## TG 20:3_36:2

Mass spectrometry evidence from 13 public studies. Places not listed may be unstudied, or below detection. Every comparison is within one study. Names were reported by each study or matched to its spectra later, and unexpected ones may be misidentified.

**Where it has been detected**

• blood plasma (Homo sapiens); 3 studies
• liver (Mus musculus); 2 studies
• blood serum (Homo sapiens); 1 study
• umbilical cord blood plasma (Homo sapiens); 1 study
• MCF-7 cells (Homo sapiens); 1 study
• A549 cells (Homo sapiens); 1 study
• T3M4 cells (Homo sapiens); 1 study
• bone marrow-derived macrophages (Mus musculus); 1 study
• liver tumor (Mus musculus); 1 study
• white adipose tissue (Myotis lucifugus); 1 study

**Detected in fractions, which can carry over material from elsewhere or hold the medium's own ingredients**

• SH-SY5Y cells, endolysosomes (Homo sapiens); 1 study

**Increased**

• doxycycline vs no doxycycline, luciferase construct — human A549 lung cancer cells with doxycycline-inducible NRF2 shRNA and rescue construct — 1.6× (n=4)
• acetylated LDL preload vs untreated — bone marrow-derived macrophages from male C57BL/6J mice — 11× (n=4)
• TLR3 ligand (48 h) vs untreated — bone marrow-derived macrophages from male C57BL/6J mice — 15× (n=4)
• TLR4 ligand (48 h) vs untreated — bone marrow-derived macrophages from male C57BL/6J mice — 18× (n=4)
• TLR2 ligand (48 h) vs no ligand, both preloaded with acetylated LDL — bone marrow-derived macrophages from male C57BL/6J mice — 1.6× (n=4); this study has 4 more such comparisons
• TLR3 ligand (24 h) vs untreated — bone marrow-derived macrophages differentiated in culture from C57BL/6J mice — 5.3× (n=4)
• TLR4 ligand (24 h) vs untreated — bone marrow-derived macrophages differentiated in culture from C57BL/6J mice — 2.7× (n=4)
• TLR3 ligand (48 h) vs untreated — bone marrow-derived macrophages differentiated in culture from C57BL/6J mice — 18× (n=4)
• TLR4 ligand (48 h) vs untreated — bone marrow-derived macrophages differentiated in culture from C57BL/6J mice — 5× (n=4)
• TLR3 ligand (48 h) vs untreated — bone marrow-derived macrophages from C57BL/6J mice — 25× (n=4)
• TLR4 ligand (48 h) vs untreated — bone marrow-derived macrophages from C57BL/6J mice — 6.5× (n=4)
• TLR7 ligand (48 h) vs untreated — bone marrow-derived macrophages from C57BL/6J mice — 3.5× (n=4)
• TLR9 ligand (48 h) vs untreated — bone marrow-derived macrophages from C57BL/6J mice — 1.8× (n=4)
• interferon-gamma vs untreated — bone marrow-derived macrophages from C57BL/6J mice, wild-type — 2.2× (n=4)
• TLR3 ligand vs untreated — bone marrow-derived macrophages from C57BL/6J mice, wild-type — 8.6× (n=4)
• TLR4 ligand vs untreated — bone marrow-derived macrophages from C57BL/6J mice, wild-type — 1.9× (n=4)
• TLR4 ligand plus interferon-gamma vs untreated — bone marrow-derived macrophages from C57BL/6J mice, wild-type — 6.5× (n=4)
• TLR4 ligand plus interferon-gamma vs untreated, in IFNAR knockout cells — bone marrow-derived macrophages from C57BL/6J mice, IFNAR knockout — 6.3× (n=4)
• high fat diet vs control diet, both PBS injected — liver of adult male C57BL/6N mice — 7.7× (n=4)
• chronic 10% CCl4 vs olive oil control — liver of adult male mice — 4.5× (n=6)
• giredestrant (7 days) vs DMSO — human MCF-7 breast cancer cells — 2.4× (n=4)
• giredestrant (1 nM, 7 days) vs DMSO — human MCF-7 breast cancer cells — 2.3× (n=4)
• palbociclib (200 nM, 7 days) vs DMSO — human MCF-7 breast cancer cells — 2.4× (n=4)
• giredestrant plus palbociclib (7 days) vs DMSO — human MCF-7 breast cancer cells — 9.1× (n=4)

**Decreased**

• NRF2 Neh4,5 mutant vs luciferase construct, both with doxycycline — human A549 lung cancer cells with doxycycline-inducible NRF2 shRNA and rescue construct — 1.5× (n=4)
• TLR9 ligand (48 h) vs untreated — bone marrow-derived macrophages from male C57BL/6J mice — quantified only in untreated (n=4)
• TLR4 ligand vs untreated, in IFNAR knockout cells — bone marrow-derived macrophages from C57BL/6J mice, IFNAR knockout — 1.6× (n=4)